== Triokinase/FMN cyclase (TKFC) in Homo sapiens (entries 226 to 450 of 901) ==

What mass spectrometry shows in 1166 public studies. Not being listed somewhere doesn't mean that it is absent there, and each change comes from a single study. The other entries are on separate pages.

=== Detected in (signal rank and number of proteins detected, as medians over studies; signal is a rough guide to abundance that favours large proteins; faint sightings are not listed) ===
BxPC-3 cells: rank 1100 of 3400 (2 studies)
mesangial cells: rank 1600 of 6800 (1 study)
CD34+ bone marrow cells: rank 1200 of 4100 (1 study)
lung airway cells: rank 750 of 1500 (1 study)
SW48 cells: rank 1100 of 3400 (1 study)
Capan-2 cells: rank 970 of 2400 (3 studies, 750 to 1400)
low-density neutrophils: rank 1100 of 3200 (1 study)
Ishikawa cells: rank 1500 of 5400 (2 studies, 1400 to 1500)
iPSC-derived microglia: rank 1600 of 6500 (3 studies, 1300 to 1800)
thyroid: rank 880 of 1900 (3 studies, 760 to 1200)
A549 cells (Homo sapiens with Severe acute respiratory syndrome coronavirus 2): rank 1300 of 4100 (4 studies, 970 to 1600)
KM12SM cells: rank 1600 of 6700 (1 study)
pleura: rank 1500 of 5500 (1 study)
VCaP cells: rank 1600 of 6300 (2 studies, 1400 to 1800)
adrenal medulla: rank 990 of 2400 (1 study)
2-cell embryo: rank 1600 of 6100 (1 study)
thymus: rank 1100 of 3100 (1 study)
BT-20 cells: rank 1300 of 4000 (1 study)
lymph node: rank 900 of 2000 (1 study)
SK-BR-3 cells: rank 1500 of 5600 (3 studies, 410 to 1900)
mural thrombus: rank 850 of 1700 (1 study)
hematopoietic stem cells: rank 1200 of 3500 (1 study)
iris: rank 1100 of 2800 (1 study)
B cells: rank 1100 of 2900 (3 studies, 670 to 2400)
mitral valve: rank 1100 of 3000 (1 study)
GAMG cells: rank 1700 of 7000 (2 studies, 1200 to 2200)
A375 cells: rank 1600 of 5800 (15 studies, middle half 950 to 1700)
stem cell-derived cerebral organoids: rank 1500 of 5600 (1 study)
MRC-5 cells: rank 1600 of 5900 (1 study)
MAST109 cells: rank 1900 of 8700 (1 study)
upper respiratory tract swabs (Homo sapiens with Severe acute respiratory syndrome coronavirus 2): rank 720 of 1200 (1 study)
A549 cells: rank 1600 of 6200 (27 studies, middle half 1400 to 2000)
SiHa cells (Homo sapiens with Human papillomavirus type 16): rank 1300 of 3900 (1 study)
bone marrow leukemic blasts: rank 960 of 2200 (1 study)
HaCaT cells: rank 1600 of 5800 (5 studies, 1000 to 2400)
SKOV3-IP1 cells: rank 1600 of 6300 (1 study)
Mast97 cells: rank 1900 of 8700 (1 study)
oocytes: rank 910 of 1900 (1 study)
bone marrow mesenchymal stromal cells: rank 1600 of 5800 (1 study)
lymphoblastoid cells: rank 1300 of 3600 (2 studies, 920 to 1600)
Caco-2 cells: rank 1500 of 4900 (6 studies, 510 to 2200)
H441 cells: rank 1800 of 7700 (2 studies, 1800 to 1900)
A549 cells (Homo sapiens with Simian adenovirus Y25 with Severe acute respiratory syndrome coronavirus 2): rank 1700 of 6400 (1 study)
monocyte-derived mature dendritic cells (Homo sapiens with Human alphaherpesvirus 2): rank 1300 of 3900 (1 study)
intermediate monocytes: rank 1400 of 4100 (1 study)
colon mucosa: rank 1300 of 3700 (4 studies, 1200 to 1400)
SW480 cells: rank 1700 of 6500 (9 studies, middle half 1400 to 2000)
left atrium: rank 1500 of 5300 (1 study)
exocrine pancreas parenchyma: rank 1000 of 2500 (1 study)
cultured adipocytes: rank 1600 of 6000 (1 study)
DAOY cells: rank 1800 of 7000 (1 study)
iPSC-derived cardiomyocytes: rank 1700 of 6500 (3 studies, 1400 to 2300)
surgical drain fluid: rank 880 of 1700 (1 study)
motor cortex: rank 1200 of 3000 (1 study)
lung: rank 1200 of 3400 (7 studies, 770 to 2100)
SIG-M5 cells: rank 1600 of 5800 (1 study)
SW1990 cells: rank 1800 of 7000 (1 study)
NCI-H2030 cells: rank 1600 of 5600 (2 studies, 1000 to 2200)
placenta: rank 1100 of 2500 (1 study)
midbrain organoids: rank 1400 of 4400 (2 studies, 1400 to 1500)
gastric cancer cell lines: rank 1900 of 7500 (1 study)
cancer cell lines: rank 1800 of 6900 (2 studies, 920 to 2700)
MRC-5 cells (Homo sapiens with Simian adenovirus Y25 with Severe acute respiratory syndrome coronavirus 2): rank 1700 of 5900 (1 study)
cultured breast cell line: rank 1800 of 6900 (1 study)
CD4+ T cells: rank 1600 of 5200 (4 studies, 1000 to 4600)
melanoma: rank 1900 of 7300 (3 studies, 1800 to 2000)
iPSC-derived neurons: rank 1800 of 6800 (6 studies, 820 to 3000)
OCI-AML3 cells: rank 1400 of 4300 (3 studies, 1300 to 2400)
ME-1 cells: rank 1700 of 5800 (1 study)
Huh1 cells: rank 1700 of 5900 (2 studies, 1300 to 2100)
embryonic stem cells: rank 1900 of 7200 (5 studies, 1700 to 3200)
epidermis of skin equivalent: rank 1300 of 3700 (1 study)
AML cells: rank 1700 of 6000 (3 studies, 1100 to 2400)
hepatic progenitor cells: rank 1300 of 3400 (1 study)
SKM-1 cells: rank 1700 of 6000 (1 study)
pancreatic tumor stroma: rank 970 of 1900 (1 study)
VM-Cub-1 cells: rank 1100 of 2400 (1 study)
lung adenocarcinoma cells: rank 1900 of 7100 (2 studies, 1400 to 2300)
right atrium: rank 1600 of 5200 (2 studies, 1500 to 1700)
skin organoid epidermis: rank 1900 of 7100 (1 study)
Calu-3 cells: rank 1900 of 7400 (2 studies, 1900 to 2000)
Huh7 cells: rank 1900 of 7400 (8 studies, middle half 1500 to 2400)
mature monocyte-derived dendritic cells: rank 1400 of 3800 (1 study)
skeletal muscle fibers: rank 1300 of 3200 (1 study)
HD-MB03 cells: rank 1500 of 4300 (2 studies, 1200 to 1700)
prostate: rank 1100 of 2500 (3 studies, 690 to 1500)
iPSC-derived neuronal cells: rank 2000 of 7600 (1 study)
high-grade glioma: rank 1500 of 4600 (1 study)
DU145 cells: rank 1800 of 6200 (2 studies, 1500 to 2000)
HMy2.C1R cells: rank 2000 of 7700 (1 study)
pancreatic β-like cell spheroids: rank 1100 of 2400 (1 study)
HUVEC-CS cells: rank 1800 of 5900 (1 study)
infrarenal aorta: rank 1100 of 2300 (1 study)
iPSC-derived myoblasts: rank 1700 of 5700 (1 study)
UPMM3 cells: rank 1300 of 3200 (1 study)
NCI-H1650 cells: rank 1300 of 3300 (1 study)
CA1 region of hippocampus: rank 1700 of 5300 (1 study)
glioblastoma cells: rank 2000 of 7200 (3 studies, 1500 to 3100)
MOLM-13 cells: rank 1800 of 5800 (3 studies, 1800 to 2800)
rectal cancer: rank 1500 of 4000 (1 study)
left ventricle myocardium: rank 1200 of 2700 (2 studies, 1100 to 1400)
MD55A3 cells: rank 2000 of 7700 (1 study)
visceral adipose tissue: rank 1200 of 2500 (1 study)
Merkel cell carcinoma xenograft tumor (Homo sapiens with Mus musculus): rank 2400 of 11000 (1 study)
DLD-1 cells: rank 1500 of 4200 (8 studies, middle half 1400 to 1800)
brain: rank 1600 of 4900 (4 studies, 1300 to 1700)
NCM460 cells: rank 860 of 1300 (1 study)
induced regulatory T cells: rank 1400 of 3500 (1 study)
premotor cortex: rank 1400 of 3700 (1 study)
left atrial appendage: rank 1100 of 2200 (1 study)
colorectal tumor: rank 1500 of 4000 (5 studies, 1100 to 2400)
organotypic epidermis: rank 1900 of 6700 (1 study)
peripheral blood AML blasts: rank 1800 of 5500 (1 study)
bile duct: rank 1600 of 4600 (1 study)
paraganglioma: rank 1400 of 3500 (1 study)
lymphoma cell lines: rank 2300 of 9100 (1 study)
EOL-1 cells: rank 1800 of 5900 (1 study)
Patu-T cells: rank 1300 of 2800 (1 study)
endometrium: rank 1500 of 4000 (1 study)
entorhinal cortex: rank 1700 of 4800 (1 study)
carotid artery: rank 1100 of 2200 (1 study)
fibroblasts (Homo sapiens with human cytomegalovirus): rank 2000 of 6600 (1 study)
SK-N-BE(2) cells: rank 2000 of 6600 (2 studies, 1300 to 2700)
NB4 cells: rank 1700 of 4900 (2 studies, 1200 to 2200)
placenta barrier model: rank 2000 of 7000 (1 study)
MOLT-4 cells: rank 1800 of 5600 (2 studies, 1600 to 2000)
OECM-1 cells: rank 2000 of 6700 (1 study)
osteosarcoma cells: rank 2100 of 7100 (1 study)
U2OS cells: rank 1800 of 5400 (17 studies, middle half 1300 to 2300)
OCI-AML2 cells: rank 1800 of 5200 (2 studies, 1500 to 2100)
LGG275 astrocytoma cells: rank 1800 of 5300 (1 study)
dermis: rank 1200 of 2500 (2 studies, 800 to 1700)
olfactory bulb: rank 1400 of 3000 (2 studies, 1000 to 1700)
T24 cells: rank 2200 of 7700 (2 studies)
iPSC-derived macrophages: rank 1800 of 5300 (3 studies, 1600 to 2400)
kidney organoids: rank 1500 of 3800 (2 studies, 1100 to 1900)
pelvis bone marrow: rank 1800 of 5500 (1 study)
HEK293T cells (Homo sapiens with Severe acute respiratory syndrome coronavirus 2): rank 1800 of 5200 (1 study)
glioblastoma tumor: rank 1400 of 3100 (1 study)
RD cells (Homo sapiens with Enterovirus A71): rank 1300 of 2600 (1 study)
urinary bladder: rank 1400 of 3100 (2 studies, 930 to 1800)
hippocampus: rank 1600 of 4200 (3 studies, 1600 to 1800)
telencephalic organoids: rank 1900 of 5900 (1 study)
SH-SY5Y cells: rank 2100 of 7300 (14 studies, middle half 1800 to 2500)
skeletal muscle: rank 1600 of 4200 (5 studies, 1200 to 2700)
HFFF-TERT fibroblasts (Homo sapiens with Human betaherpesvirus 5): rank 2100 of 7000 (2 studies, 2000 to 2200)
BT40 cells: rank 1700 of 4600 (1 study)
H9 embryonic stem cells: rank 1700 of 4600 (1 study)
NCI-H660 cells: rank 2500 of 9500 (1 study)
white matter: rank 1500 of 3600 (3 studies, 1200 to 2100)
choroid plexus organoids: rank 2000 of 6300 (1 study)
heart left ventricle: rank 1900 of 5500 (3 studies, 1300 to 2000)
low-grade serous ovarian carcinoma cell lines: rank 1900 of 5500 (1 study)
monocyte-derived mature dendritic cells: rank 1600 of 3900 (1 study)
skull bone marrow: rank 1700 of 4300 (1 study)
frontal cortex: rank 1600 of 3900 (4 studies, 1400 to 2100)
KG-1a cells: rank 2000 of 6000 (1 study)
bone marrow stromal stem cells: rank 1600 of 3700 (1 study)
SET-2 cells: rank 2000 of 5900 (1 study)
pancreatic stroma: rank 1200 of 2000 (1 study)
SEM cells: rank 2300 of 8100 (1 study)
perirhinal cortex: rank 1800 of 4900 (1 study)
U-87 MG cells: rank 2300 of 7400 (3 studies, 1500 to 3800)
PNT1A cells: rank 1900 of 5300 (1 study)
RKO cells: rank 2000 of 5900 (7 studies, 1500 to 2900)
cortical organoids: rank 1800 of 4900 (4 studies, 880 to 2700)
induced neurons: rank 2200 of 6700 (4 studies, 300 to 2900)
A549-ACE2 cells: rank 2000 of 5700 (3 studies, 1800 to 2100)
cerebral organoids: rank 2000 of 5700 (8 studies, middle half 1500 to 2200)
NT2-D1 cells: rank 1800 of 4800 (1 study)
A549-ACE2 cells (Homo sapiens with Severe acute respiratory syndrome coronavirus 2): rank 2000 of 5700 (3 studies, 1700 to 2400)
MCF10A cells: rank 2000 of 5600 (7 studies, 910 to 3000)
right ventricle myocardium: rank 1400 of 2600 (1 study)
WaGa cells (Homo sapiens with Merkel cell polyomavirus): rank 1700 of 4200 (1 study)
HAP1 cells: rank 2200 of 7100 (11 studies, middle half 1600 to 2400)
induced pluripotent stem cells: rank 2300 of 7700 (15 studies, middle half 1900 to 2900)
stem cell-derived cardiomyocyte aggregates: rank 1700 of 4000 (1 study)
dental pulp stem cells: rank 1800 of 4400 (1 study)
NCI-H838 cells: rank 1500 of 3100 (1 study)
HFFF-TERT fibroblasts (Homo sapiens with human cytomegalovirus): rank 2000 of 5800 (1 study)
A-498 cells: rank 2300 of 7400 (1 study)
HEL92.1.7 cells: rank 2100 of 5800 (1 study)
monocyte-derived mature dendritic cells (Homo sapiens with Human alphaherpesvirus 1): rank 1700 of 3900 (1 study)
kidney tubular epithelial cells: rank 2600 of 9200 (1 study)
A431/CCKBR cells: rank 1600 of 3500 (1 study)
brainstem organoids: rank 1500 of 3000 (1 study)
teratoma: rank 1600 of 3400 (1 study)
NALM-6 cells: rank 2400 of 8100 (1 study)
CD8+ T cells: rank 1300 of 2400 (2 studies)
stem cell-derived islets: rank 1900 of 4700 (1 study)
pancreatic cancer cells: rank 2300 of 7000 (2 studies, 1700 to 2900)
HCCLM3 cells: rank 2100 of 5800 (1 study)
Jurkat cells: rank 2200 of 6500 (14 studies, middle half 1700 to 2800)
pericytes: rank 2200 of 6500 (1 study)
dorsolateral prefrontal cortex: rank 1500 of 2800 (1 study)
vertebra: rank 2100 of 5700 (1 study)
neural progenitor cells: rank 2200 of 6500 (4 studies, 680 to 2900)
cerebellum: rank 1700 of 3700 (5 studies, 1300 to 2100)
EA.hy926 cells: rank 2500 of 7900 (2 studies, 2200 to 2700)
RERF-LC-KJ cells: rank 1600 of 3300 (1 study)
trophectoderm-like cells: rank 2600 of 8600 (1 study)
craniopharyngioma: rank 1700 of 3600 (1 study)
PC-3 cells: rank 2100 of 5800 (10 studies, middle half 1200 to 2800)
oral squamous cell carcinoma tissue: rank 1100 of 1700 (1 study)
Huh7 cells (Homo sapiens with SARS coronavirus): rank 2200 of 6500 (1 study)
iPSC-derived cardiac cells: rank 2300 of 6800 (1 study)
Flp-In 293 cells: rank 2400 of 7700 (1 study)
K562 cells: rank 2200 of 6000 (20 studies, middle half 1800 to 2800)
oral squamous cell carcinoma: rank 1900 of 4600 (1 study)
kidney endothelial cells: rank 2600 of 8500 (1 study)
MFM223 and MDA-MB-231 cells: rank 2300 of 6900 (1 study)
MKN cells: rank 1300 of 2200 (1 study)
meninges: rank 1600 of 3100 (1 study)
endothelial colony forming cells: rank 2600 of 8300 (1 study)
colon goblet cells: rank 2300 of 6800 (1 study)
mature monocyte-derived dendritic cells (Homo sapiens with human herpesvirus 2): rank 1700 of 3800 (1 study)
Mono-Mac-6 cells: rank 2200 of 6000 (1 study)
subcutaneous adipose tissue: rank 2000 of 4800 (2 studies, 1900 to 2000)
brainstem: rank 1800 of 4000 (1 study)
colon submucosa/wall: rank 1600 of 3000 (1 study)
BJ fibroblasts: rank 1400 of 2500 (1 study)
KCNR cells: rank 2700 of 8700 (1 study)
MelJuSo cells: rank 2000 of 5000 (2 studies, 1600 to 2500)
lung endothelial cells: rank 2600 of 8500 (1 study)
H4 cells: rank 2000 of 5100 (1 study)